Proteins identified in isolated Saccharomyces cerevisiae nuclei after DSSO cross-linking (rows 1–489 of 3428)

Nuclei were purified from wild-type baker's yeast by sucrose density ultracentrifugation and cross-linked while intact with DSSO. DSSO is a lysine-reactive cross-linker that can be cleaved inside the mass spectrometer. The cross-linked protein was digested and fractionated by strong cation exchange. This list counts the ordinary, non-cross-linked peptides identified in those fractions, as a rough guide to how abundant each protein is in the preparation.

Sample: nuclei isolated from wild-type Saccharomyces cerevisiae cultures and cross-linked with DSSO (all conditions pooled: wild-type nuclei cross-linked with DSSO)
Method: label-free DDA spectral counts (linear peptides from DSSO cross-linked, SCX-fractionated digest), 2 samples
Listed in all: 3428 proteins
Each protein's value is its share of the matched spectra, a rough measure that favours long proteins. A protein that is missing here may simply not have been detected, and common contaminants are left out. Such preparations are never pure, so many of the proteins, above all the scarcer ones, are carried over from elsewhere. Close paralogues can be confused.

| Gene | Accession | Share (ppm) | Seen in |
| --- | --- | --- | --- |
| TEF1 | P02994 | 12000 | 2/2 |
| PMA1 | P05030 | 9400 | 2/2 |
| ENO2 | P00925 | 5000 | 2/2 |
| RPL3 | P14126 | 4400 | 2/2 |
| RPS1B | P23248 | 4400 | 2/2 |
| ILV5 | P06168 | 4400 | 2/2 |
| RPS1A | P33442 | 4400 | 2/2 |
| YEF3 | P16521 | 4400 | 2/2 |
| HSP60 | P19882 | 4300 | 2/2 |
| HTA2 | P04912 | 4200 | 2/2 |
| NOP1 | P15646 | 4200 | 2/2 |
| CDC19 | P00549 | 4200 | 2/2 |
| HHF1 | P02309 | 4000 | 2/2 |
| RPL7A | P05737 | 4000 | 2/2 |
| RPA190 | P10964 | 3700 | 2/2 |
| PMA2 | P19657 | 3300 | 1/2 |
| EFT1 | P32324 | 3200 | 2/2 |
| ACC1 | Q00955 | 3200 | 2/2 |
| RPS4A | P0CX35 | 3100 | 2/2 |
| RPS9B | P05755 | 3000 | 2/2 |
| SSC1 | P0CS90 | 3000 | 2/2 |
| RPL13B | P40212 | 3000 | 2/2 |
| RPL2B | P0CX46 | 3000 | 2/2 |
| FKS1 | P38631 | 2900 | 2/2 |
| RPL4A | P10664 | 2800 | 2/2 |
| VMA1 | P17255 | 2700 | 2/2 |
| RPL13A | Q12690 | 2700 | 2/2 |
| RPL4B | P49626 | 2600 | 2/2 |
| NOP56 | Q12460 | 2600 | 2/2 |
| RPS6B | P0CX38 | 2600 | 2/2 |
| TY1B-NL2 | Q99337 | 2500 | 2/2 |
| ATP2 | P00830 | 2500 | 2/2 |
| PDR5 | P33302 | 2500 | 2/2 |
| RPS14B | P39516 | 2500 | 2/2 |
| YDJ1 | P25491 | 2500 | 2/2 |
| TDH3 | P00359 | 2400 | 2/2 |
| SCP160 | P06105 | 2400 | 2/2 |
| RRP5 | Q05022 | 2400 | 2/2 |
| ACT1 | P60010 | 2400 | 2/2 |
| SSA1 | P10591 | 2400 | 2/2 |
| SSA2 | P10592 | 2400 | 2/2 |
| NSR1 | P27476 | 2200 | 2/2 |
| RPA135 | P22138 | 2200 | 2/2 |
| ATP1 | P07251 | 2200 | 2/2 |
| RPB2 | P08518 | 2100 | 2/2 |
| PGK1 | P00560 | 2100 | 2/2 |
| KAR2 | P16474 | 2100 | 2/2 |
| TY1B-ER1 | Q03612 | 2100 | 1/2 |
| KGD1 | P20967 | 2100 | 2/2 |
| RPL8B | P29453 | 2100 | 2/2 |
| ILV3 | P39522 | 2000 | 2/2 |
| RPL8A | P17076 | 2000 | 2/2 |
| TY1B-LR3 | P0C2I6 | 2000 | 1/2 |
| RPL27A | P0C2H6 | 2000 | 2/2 |
| RPL10 | P41805 | 2000 | 2/2 |
| FBA1 | P14540 | 2000 | 2/2 |
| TRA1 | P38811 | 1900 | 2/2 |
| RPS16B | P0CX52 | 1900 | 2/2 |
| MIS1 | P09440 | 1800 | 2/2 |
| RPS0B | P46654 | 1800 | 1/2 |
| TY1B-GR2 | Q12269 | 1800 | 1/2 |
| CDC48 | P25694 | 1800 | 2/2 |
| KRE33 | P53914 | 1800 | 2/2 |
| SSB1 | P11484 | 1700 | 2/2 |
| PRP43 | P53131 | 1700 | 2/2 |
| PDC1 | P06169 | 1700 | 2/2 |
| SSB2 | P40150 | 1700 | 2/2 |
| NOP58 | Q12499 | 1700 | 2/2 |
| MDN1 | Q12019 | 1700 | 2/2 |
| RPL19B | P0CX83 | 1700 | 2/2 |
| TY1B-JR1 | P47098 | 1700 | 1/2 |
| HSC82 | P15108 | 1700 | 2/2 |
| LPD1 | P09624 | 1600 | 2/2 |
| PIL1 | P53252 | 1600 | 2/2 |
| ABF2 | Q02486 | 1600 | 2/2 |
| TOP2 | P06786 | 1600 | 2/2 |
| SNQ2 | P32568 | 1600 | 2/2 |
| MAE1 | P36013 | 1600 | 2/2 |
| NOG1 | Q02892 | 1600 | 2/2 |
| RPS10A | Q08745 | 1600 | 2/2 |
| PDI1 | P17967 | 1600 | 2/2 |
| RPS31 | P05759 | 1600 | 2/2 |
| RPS19A | P07280 | 1600 | 2/2 |
| ASC1 | P38011 | 1600 | 2/2 |
| XRN1 | P22147 | 1600 | 2/2 |
| RPS10B | P46784 | 1500 | 2/2 |
| ACO1 | P19414 | 1500 | 2/2 |
| BMS1 | Q08965 | 1500 | 2/2 |
| HSP82 | P02829 | 1500 | 2/2 |
| RPS5 | P26783 | 1500 | 2/2 |
| CBF5 | P33322 | 1500 | 2/2 |
| BFR1 | P38934 | 1500 | 2/2 |
| RPS11B | P0CX48 | 1500 | 2/2 |
| SPF1 | P39986 | 1500 | 2/2 |
| STM1 | P39015 | 1500 | 2/2 |
| SRM1 | P21827 | 1500 | 2/2 |
| RPS8B | P0CX40 | 1500 | 2/2 |
| PMT2 | P31382 | 1500 | 2/2 |
| RPL40B | P0CH09 | 1400 | 2/2 |
| SPT16 | P32558 | 1400 | 2/2 |
| TOM1 | Q03280 | 1400 | 2/2 |
| FAS2 | P19097 | 1400 | 2/2 |
| UGP1 | P32861 | 1400 | 2/2 |
| GSC2 | P40989 | 1400 | 2/2 |
| MLP1 | Q02455 | 1400 | 2/2 |
| URA2 | P07259 | 1400 | 2/2 |
| PDA1 | P16387 | 1400 | 2/2 |
| POR1 | P04840 | 1400 | 2/2 |
| ILV2 | P07342 | 1300 | 2/2 |
| TDH2 | P00358 | 1300 | 2/2 |
| BRX1 | Q08235 | 1300 | 2/2 |
| CBR1 | P38626 | 1300 | 2/2 |
| FAS1 | P07149 | 1300 | 2/2 |
| SSM4 | P40318 | 1300 | 2/2 |
| SAC1 | P32368 | 1300 | 2/2 |
| SSE1 | P32589 | 1300 | 2/2 |
| ARO1 | P08566 | 1300 | 2/2 |
| RPL20B | P0CX24 | 1300 | 2/2 |
| RPS3 | P05750 | 1300 | 2/2 |
| ISW1 | P38144 | 1300 | 2/2 |
| UTP21 | Q06078 | 1300 | 2/2 |
| RPS2 | P25443 | 1300 | 2/2 |
| PMT1 | P33775 | 1200 | 2/2 |
| ILV1 | P00927 | 1200 | 2/2 |
| PIM1 | P36775 | 1200 | 2/2 |
| RPS28A | Q3E7X9 | 1200 | 2/2 |
| UTP20 | P35194 | 1200 | 2/2 |
| PHO88 | P38264 | 1200 | 2/2 |
| PDR12 | Q02785 | 1200 | 2/2 |
| RPS7B | P48164 | 1200 | 2/2 |
| VMA2 | P16140 | 1200 | 2/2 |
| DED1 | P06634 | 1200 | 2/2 |
| GND1 | P38720 | 1200 | 2/2 |
| RPO21 | P04050 | 1200 | 2/2 |
| RPL15A | P05748 | 1200 | 2/2 |
| STH1 | P32597 | 1200 | 2/2 |
| ADH1 | P00330 | 1200 | 2/2 |
| MRH1 | Q12117 | 1100 | 2/2 |
| NOP14 | Q99207 | 1100 | 2/2 |
| PMT4 | P46971 | 1100 | 2/2 |
| TOP1 | P04786 | 1100 | 2/2 |
| RPL23A | P0CX41 | 1100 | 2/2 |
| RPO31 | P04051 | 1100 | 2/2 |
| TUF1 | P02992 | 1100 | 2/2 |
| ERB1 | Q04660 | 1100 | 2/2 |
| GLT1 | Q12680 | 1100 | 2/2 |
| DPM1 | P14020 | 1100 | 2/2 |
| NOP7 | P53261 | 1100 | 2/2 |
| IDP1 | P21954 | 1100 | 2/2 |
| RPL6A | Q02326 | 1100 | 2/2 |
| TY1A-A | P0CX57 | 1100 | 1/2 |
| PAB1 | P04147 | 1100 | 2/2 |
| TIF3 | P34167 | 1100 | 2/2 |
| MSS116 | P15424 | 1100 | 2/2 |
| YHB1 | P39676 | 1100 | 2/2 |
| GCN1 | P33892 | 1100 | 2/2 |
| MTR4 | P47047 | 1100 | 2/2 |
| OYE2 | Q03558 | 1100 | 2/2 |
| SHM1 | P37292 | 1100 | 2/2 |
| NOC2 | P39744 | 1000 | 2/2 |
| FAA1 | P30624 | 1000 | 2/2 |
| ERG1 | P32476 | 1000 | 2/2 |
| RPL15B | P54780 | 1000 | 2/2 |
| RPS7A | P26786 | 1000 | 2/2 |
| ECM16 | Q04217 | 1000 | 2/2 |
| NOG2 | P53742 | 1000 | 2/2 |
| BAT1 | P38891 | 1000 | 2/2 |
| ILV6 | P25605 | 1000 | 2/2 |
| NOP12 | Q08208 | 1000 | 2/2 |
| RPL17A | P05740 | 1000 | 2/2 |
| ALO1 | P54783 | 1000 | 2/2 |
| PFK1 | P16861 | 1000 | 2/2 |
| RPS21B | Q3E754 | 1000 | 2/2 |
| LAT1 | P12695 | 1000 | 2/2 |
| POL1 | P13382 | 1000 | 2/2 |
| RPS17B | P14127 | 1000 | 2/2 |
| RPS22A | P0C0W1 | 1000 | 2/2 |
| CHD1 | P32657 | 1000 | 2/2 |
| MDJ1 | P35191 | 1000 | 2/2 |
| TPA1 | P40032 | 990 | 2/2 |
| KRS1 | P15180 | 980 | 2/2 |
| NOP4 | P37838 | 980 | 2/2 |
| NOP13 | P53883 | 970 | 2/2 |
| VTC4 | P47075 | 970 | 2/2 |
| TCB3 | Q03640 | 970 | 2/2 |
| MYO2 | P19524 | 960 | 2/2 |
| STE24 | P47154 | 960 | 2/2 |
| RPL17B | P46990 | 960 | 2/2 |
| YTA12 | P40341 | 960 | 2/2 |
| NUM1 | Q00402 | 960 | 2/2 |
| RPL26B | P53221 | 950 | 2/2 |
| TOM70 | P07213 | 950 | 2/2 |
| SPT6 | P23615 | 940 | 2/2 |
| RPL5 | P26321 | 940 | 2/2 |
| MLP2 | P40457 | 940 | 2/2 |
| NCP1 | P16603 | 940 | 2/2 |
| TY1B-MR1 | Q04214 | 940 | 1/2 |
| CIC1 | P38779 | 930 | 2/2 |
| ENO1 | P00924 | 920 | 2/2 |
| RPL9A | P05738 | 920 | 2/2 |
| TIM50 | Q02776 | 920 | 2/2 |
| SEC53 | P07283 | 910 | 2/2 |
| UTP22 | P53254 | 910 | 2/2 |
| UTP4 | Q06679 | 910 | 2/2 |
| RPN1 | P38764 | 910 | 2/2 |
| KAP123 | P40069 | 900 | 2/2 |
| SMC1 | P32908 | 900 | 2/2 |
| GSF2 | Q04697 | 900 | 2/2 |
| RPT1 | P33299 | 900 | 2/2 |
| COP1 | P53622 | 890 | 2/2 |
| GPM1 | P00950 | 890 | 2/2 |
| DIP2 | Q12220 | 890 | 2/2 |
| OLE1 | P21147 | 890 | 2/2 |
| WTM1 | Q12363 | 880 | 2/2 |
| RSC2 | Q06488 | 880 | 2/2 |
| RPL26A | P05743 | 880 | 2/2 |
| POM152 | P39685 | 880 | 2/2 |
| YBT1 | P32386 | 870 | 2/2 |
| YOR1 | P53049 | 870 | 2/2 |
| HSP78 | P33416 | 870 | 2/2 |
| TAF5 | P38129 | 870 | 2/2 |
| RPS24A | P0CX31 | 870 | 2/2 |
| MRD1 | Q06106 | 870 | 2/2 |
| CLU1 | Q03690 | 870 | 2/2 |
| CYM1 | P32898 | 860 | 2/2 |
| HXT3 | P32466 | 850 | 2/2 |
| FET3 | P38993 | 850 | 2/2 |
| SCJ1 | P25303 | 850 | 2/2 |
| TY2B-DR2 | Q03494 | 840 | 2/2 |
| RPP0 | P05317 | 830 | 2/2 |
| VPS1 | P21576 | 830 | 2/2 |
| TY1B-BL | Q12490 | 830 | 1/2 |
| ROT2 | P38138 | 830 | 2/2 |
| TPI1 | P00942 | 830 | 2/2 |
| ERG5 | P54781 | 830 | 2/2 |
| RPC40 | P07703 | 830 | 2/2 |
| URB1 | P34241 | 830 | 2/2 |
| RPS18A | P0CX55 | 830 | 2/2 |
| NHP2 | P32495 | 820 | 2/2 |
| THS1 | P04801 | 820 | 2/2 |
| MNN5 | P46982 | 820 | 2/2 |
| RPL25 | P04456 | 820 | 2/2 |
| PDR16 | P53860 | 810 | 2/2 |
| RPL6B | P05739 | 810 | 2/2 |
| PEP1 | P32319 | 810 | 2/2 |
| ERG9 | P29704 | 800 | 2/2 |
| PFK2 | P16862 | 800 | 2/2 |
| HCA4 | P20448 | 800 | 2/2 |
| SEC63 | P14906 | 800 | 2/2 |
| TCB1 | Q12466 | 800 | 2/2 |
| DPL1 | Q05567 | 800 | 2/2 |
| RPT4 | P53549 | 800 | 2/2 |
| RPL1A | P0CX43 | 800 | 2/2 |
| NEW1 | Q08972 | 800 | 2/2 |
| RET1 | P22276 | 790 | 2/2 |
| MNN2 | P38069 | 790 | 2/2 |
| CDC12 | P32468 | 790 | 2/2 |
| MAK5 | P38112 | 790 | 2/2 |
| ILS1 | P09436 | 780 | 2/2 |
| ACS2 | P52910 | 780 | 2/2 |
| MDM38 | Q08179 | 780 | 2/2 |
| CHC1 | P22137 | 780 | 2/2 |
| TKL1 | P23254 | 770 | 2/2 |
| FPR4 | Q06205 | 770 | 2/2 |
| RPL28 | P02406 | 770 | 2/2 |
| UTP7 | P40055 | 770 | 2/2 |
| YGR266W | P53326 | 760 | 2/2 |
| RVB1 | Q03940 | 760 | 2/2 |
| MET6 | P05694 | 760 | 2/2 |
| MAK11 | P20484 | 760 | 2/2 |
| ENA5 | Q12691 | 750 | 2/2 |
| SUB2 | Q07478 | 750 | 2/2 |
| ERG6 | P25087 | 750 | 2/2 |
| SEC18 | P18759 | 750 | 2/2 |
| RAT1 | Q02792 | 750 | 2/2 |
| CPR5 | P35176 | 750 | 2/2 |
| MEU1 | Q07938 | 740 | 2/2 |
| ADE3 | P07245 | 740 | 2/2 |
| POL2 | P21951 | 740 | 2/2 |
| NOP2 | P40991 | 740 | 2/2 |
| STI1 | P15705 | 740 | 2/2 |
| ECM14 | P38836 | 740 | 2/2 |
| RNR1 | P21524 | 740 | 2/2 |
| HTB1 | P02293 | 740 | 2/2 |
| SEY1 | Q99287 | 740 | 2/2 |
| GLC7 | P32598 | 740 | 2/2 |
| LHS1 | P36016 | 730 | 2/2 |
| SDH1 | Q00711 | 730 | 2/2 |
| IOC3 | P43596 | 730 | 2/2 |
| THO2 | P53552 | 730 | 2/2 |
| RPC53 | P25441 | 730 | 2/2 |
| CHO2 | P05374 | 720 | 2/2 |
| PRP8 | P33334 | 720 | 2/2 |
| RPG1 | P38249 | 720 | 2/2 |
| LEU4 | P06208 | 710 | 2/2 |
| SIN3 | P22579 | 710 | 2/2 |
| HTB2 | P02294 | 710 | 2/2 |
| LCB2 | P40970 | 710 | 2/2 |
| RSC58 | Q07979 | 710 | 2/2 |
| UTP10 | P42945 | 710 | 2/2 |
| NUP170 | P38181 | 700 | 2/2 |
| ITC1 | P53125 | 700 | 2/2 |
| IMD3 | P50095 | 700 | 2/2 |
| TCB2 | P48231 | 700 | 2/2 |
| ISW2 | Q08773 | 690 | 2/2 |
| SSD1 | P24276 | 690 | 2/2 |
| YBR126W-A | Q8TGU7 | 690 | 2/2 |
| GCD11 | P32481 | 690 | 2/2 |
| PGI1 | P12709 | 690 | 2/2 |
| SRP101 | P32916 | 680 | 2/2 |
| BMH1 | P29311 | 680 | 2/2 |
| MOT1 | P32333 | 680 | 2/2 |
| SPC110 | P32380 | 680 | 2/2 |
| EMC1 | P25574 | 680 | 2/2 |
| SOF1 | P33750 | 670 | 2/2 |
| MIA40 | P36046 | 670 | 2/2 |
| TIF4631 | P39935 | 670 | 2/2 |
| GNP1 | P48813 | 670 | 2/2 |
| NUP157 | P40064 | 670 | 2/2 |
| VAS1 | P07806 | 670 | 2/2 |
| SMC3 | P47037 | 660 | 2/2 |
| OLA1 | P38219 | 660 | 2/2 |
| ZEO1 | Q08245 | 660 | 2/2 |
| RRP12 | Q12754 | 660 | 2/2 |
| RPN2 | P32565 | 660 | 2/2 |
| MNN11 | P46985 | 660 | 2/2 |
| SAM1 | P10659 | 660 | 2/2 |
| UTP15 | Q04305 | 660 | 2/2 |
| RAP1 | P11938 | 650 | 2/2 |
| RPS15 | Q01855 | 650 | 2/2 |
| HYP2 | P23301 | 650 | 2/2 |
| FMP27 | Q06179 | 650 | 2/2 |
| DIS3 | Q08162 | 650 | 2/2 |
| RSP5 | P39940 | 650 | 2/2 |
| QCR2 | P07257 | 650 | 2/2 |
| NAN1 | Q02931 | 650 | 2/2 |
| POB3 | Q04636 | 650 | 2/2 |
| CWH41 | P53008 | 640 | 2/2 |
| LSC1 | P53598 | 640 | 2/2 |
| ROK1 | P45818 | 640 | 2/2 |
| GUS1 | P46655 | 640 | 2/2 |
| ALD6 | P54115 | 640 | 2/2 |
| TRP2 | P00899 | 640 | 2/2 |
| ALD4 | P46367 | 640 | 2/2 |
| RPA49 | Q01080 | 640 | 2/2 |
| RSC8 | P43609 | 640 | 2/2 |
| SHM2 | P37291 | 640 | 2/2 |
| RVB2 | Q12464 | 640 | 2/2 |
| VIP1 | Q06685 | 640 | 2/2 |
| KTR1 | P27810 | 640 | 2/2 |
| PDB1 | P32473 | 630 | 2/2 |
| SEC26 | P41810 | 630 | 2/2 |
| VID27 | P40157 | 630 | 2/2 |
| VPS13 | Q07878 | 630 | 2/2 |
| FSF1 | Q12029 | 630 | 2/2 |
| ALA1 | P40825 | 630 | 2/2 |
| YTM1 | Q12024 | 630 | 2/2 |
| ARX1 | Q03862 | 620 | 2/2 |
| YHR020W | P38708 | 620 | 2/2 |
| NOP10 | Q6Q547 | 620 | 2/2 |
| HEM15 | P16622 | 620 | 2/2 |
| RPS25A | Q3E792 | 620 | 2/2 |
| ZUO1 | P32527 | 620 | 2/2 |
| LEU9 | Q12166 | 620 | 2/2 |
| RNR2 | P09938 | 620 | 2/2 |
| RPL12A | P0CX53 | 620 | 2/2 |
| CTR9 | P89105 | 620 | 2/2 |
| RIX7 | Q07844 | 610 | 2/2 |
| CAM1 | P29547 | 610 | 2/2 |
| CDC53 | Q12018 | 610 | 2/2 |
| SSF2 | Q12153 | 610 | 2/2 |
| ERG11 | P10614 | 610 | 2/2 |
| YTA7 | P40340 | 610 | 2/2 |
| SSF1 | P38789 | 610 | 2/2 |
| CCT4 | P39078 | 610 | 2/2 |
| YCF1 | P39109 | 610 | 2/2 |
| SEC27 | P41811 | 610 | 2/2 |
| NAB3 | P38996 | 610 | 2/2 |
| RRP6 | Q12149 | 610 | 2/2 |
| SNF2 | P22082 | 600 | 2/2 |
| NDC1 | P32500 | 600 | 2/2 |
| YRO2 | P38079 | 600 | 2/2 |
| RPT3 | P33298 | 600 | 2/2 |
| RPS0A | P32905 | 600 | 1/2 |
| KES1 | P35844 | 600 | 2/2 |
| NOP16 | P40007 | 600 | 2/2 |
| MCM6 | P53091 | 600 | 2/2 |
| TAF1 | P46677 | 600 | 2/2 |
| MAK21 | Q12176 | 600 | 2/2 |
| PET9 | P18239 | 600 | 2/2 |
| TPM1 | P17536 | 600 | 2/2 |
| RPL32 | P38061 | 600 | 2/2 |
| DPS1 | P04802 | 590 | 2/2 |
| HMG1 | P12683 | 590 | 2/2 |
| RPS26B | P39939 | 590 | 1/2 |
| MCM4 | P30665 | 590 | 2/2 |
| ARP9 | Q05123 | 590 | 2/2 |
| CDC11 | P32458 | 590 | 2/2 |
| DLD1 | P32891 | 590 | 2/2 |
| PDS5 | Q04264 | 580 | 2/2 |
| GPT2 | P36148 | 580 | 2/2 |
| FUM1 | P08417 | 580 | 2/2 |
| TY1A-LR4 | P0C2I8 | 580 | 1/2 |
| LEU1 | P07264 | 580 | 2/2 |
| MCM3 | P24279 | 580 | 2/2 |
| NTE1 | Q04958 | 580 | 2/2 |
| YNR021W | P53723 | 580 | 2/2 |
| ESF1 | Q06344 | 580 | 2/2 |
| DNF2 | Q12675 | 580 | 2/2 |
| LSC2 | P53312 | 570 | 2/2 |
| PAF1 | P38351 | 570 | 2/2 |
| YME1 | P32795 | 570 | 2/2 |
| PWP2 | P25635 | 570 | 2/2 |
| MRT4 | P33201 | 570 | 2/2 |
| PUF6 | Q04373 | 570 | 2/2 |
| ADK1 | P07170 | 570 | 2/2 |
| WRS1 | Q12109 | 570 | 2/2 |
| NAM7 | P30771 | 570 | 2/2 |
| SNU13 | P39990 | 570 | 2/2 |
| FRE1 | P32791 | 560 | 2/2 |
| MAP1 | Q01662 | 560 | 2/2 |
| NHP10 | Q03435 | 560 | 2/2 |
| EUG1 | P32474 | 560 | 2/2 |
| YME2 | P32843 | 560 | 2/2 |
| UBR1 | P19812 | 560 | 2/2 |
| EHT1 | P38295 | 560 | 2/2 |
| UTP14 | Q04500 | 560 | 2/2 |
| DBP2 | P24783 | 560 | 2/2 |
| CKA1 | P15790 | 560 | 2/2 |
| DBP3 | P20447 | 560 | 2/2 |
| NOP6 | Q07623 | 560 | 2/2 |
| PGA3 | Q12746 | 550 | 2/2 |
| SGV1 | P23293 | 550 | 2/2 |
| AKR1 | P39010 | 550 | 2/2 |
| MPP10 | P47083 | 550 | 2/2 |
| SEC24 | P40482 | 550 | 2/2 |
| GCV2 | P49095 | 550 | 2/2 |
| PEP4 | P07267 | 550 | 2/2 |
| RLI1 | Q03195 | 550 | 2/2 |
| IMP4 | P53941 | 550 | 2/2 |
| ARO2 | P28777 | 550 | 2/2 |
| ACO2 | P39533 | 550 | 2/2 |
| AAT2 | P23542 | 540 | 2/2 |
| WBP1 | P33767 | 540 | 2/2 |
| BDF1 | P35817 | 540 | 2/2 |
| EBP2 | P36049 | 540 | 2/2 |
| CCT3 | P39077 | 540 | 2/2 |
| YKL100C | P34248 | 540 | 2/2 |
| TUB1 | P09733 | 540 | 2/2 |
| IMH1 | Q06704 | 540 | 2/2 |
| PDP3 | Q06188 | 540 | 2/2 |
| CDC60 | P26637 | 540 | 2/2 |
| ETT1 | Q08421 | 540 | 2/2 |
| GUA1 | P38625 | 530 | 2/2 |
| URA7 | P28274 | 530 | 2/2 |
| SPO14 | P36126 | 530 | 2/2 |
| CCT8 | P47079 | 530 | 2/2 |
| COR1 | P07256 | 530 | 2/2 |
| NPL3 | Q01560 | 530 | 2/2 |
| BEM2 | P39960 | 530 | 2/2 |
| SMC4 | Q12267 | 530 | 2/2 |
| RTN1 | Q04947 | 530 | 2/2 |
| IFA38 | P38286 | 520 | 2/2 |
| SGT2 | Q12118 | 520 | 2/2 |
| FUN12 | P39730 | 520 | 2/2 |
| HEM1 | P09950 | 520 | 2/2 |
| SRO9 | P25567 | 520 | 2/2 |
| MYO5 | Q04439 | 520 | 2/2 |
| SES1 | P07284 | 520 | 2/2 |
| EMG1 | Q06287 | 520 | 2/2 |
| KRI1 | P42846 | 520 | 2/2 |
| CDC33 | P07260 | 510 | 2/2 |
| SHE10 | P53075 | 510 | 2/2 |
| MRPL4 | P36517 | 510 | 2/2 |
| MYO1 | P08964 | 510 | 2/2 |
| RPD3 | P32561 | 510 | 2/2 |
| RPL35B | P0CX85 | 510 | 2/2 |
| PHO8 | P11491 | 510 | 2/2 |
| LSP1 | Q12230 | 510 | 2/2 |
| GLN4 | P13188 | 510 | 2/2 |
| HXT7 | P39004 | 500 | 2/2 |
| RSN1 | Q03516 | 500 | 2/2 |
| URB2 | P47108 | 500 | 2/2 |
| IMD4 | P50094 | 500 | 2/2 |
| TAF2 | P23255 | 500 | 2/2 |
| MSH2 | P25847 | 500 | 2/2 |
| LCB1 | P25045 | 500 | 2/2 |
| YMR209C | Q03648 | 500 | 2/2 |
| CYS4 | P32582 | 500 | 2/2 |

Nucleolar and RNA polymerase I machinery ranks high, including fibrillarin (NOP1), NOP56, RRP5, NSR1, RPA190 and RPA135, alongside core histones. Abundant cytoplasmic, mitochondrial, ER and plasma-membrane proteins also rank high, among them TEF1, PMA1, HSP60 and KAR2. Density-gradient nuclear fractions from yeast carry such material, and ribosomes stud the outer nuclear membrane, which is continuous with the ER, so this is a crude nuclear fraction rather than a pure nuclear proteome. Values are each protein's share of all spectra counted, not absolute amounts. Because only the cation-exchange fractions chosen to capture cross-links were analysed, counts may under-represent some proteins.